thiE (Thiamine-phosphate synthase), Bacillus subtilis

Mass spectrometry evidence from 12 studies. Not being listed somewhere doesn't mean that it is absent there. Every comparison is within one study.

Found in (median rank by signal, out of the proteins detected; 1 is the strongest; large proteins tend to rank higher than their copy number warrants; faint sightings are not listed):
- spores and germinating cells	#450 of 1500 (1 study)
- cultured cells	#740 of 1700 (8 studies, middle half 600 to 890)
- spores	#790 of 1500 (2 studies, 700 to 890)
- pellicle biofilm	#1200 of 2500 (1 study)

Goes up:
- Bacillus subtilis PY79 wild-type cells; 3% ethanol (60 min) vs untreated: 1.8x (n=3)
- Bacillus subtilis PY79 cells with clean deletion of rsbRA-rsbS and all other stressosome components; 3% ethanol (60 min) vs untreated, in stressosome deletion strain: 2.3x (n=3)
- Bacillus subtilis PY79 cells with stop codons in rsbRA and rsbS and deletion of other stressosome components; 3% ethanol (60 min) vs untreated, in rsbRA/rsbS stop-codon strain: 2x (n=3)
- pellicle biofilm of Bacillus subtilis NCIB 3610; 20 h vs 8 h of biofilm growth: 2.2x (n=3)
- pellicle biofilm of Bacillus subtilis NCIB 3610; 32 h vs 8 h of biofilm growth: 2.6x (n=3)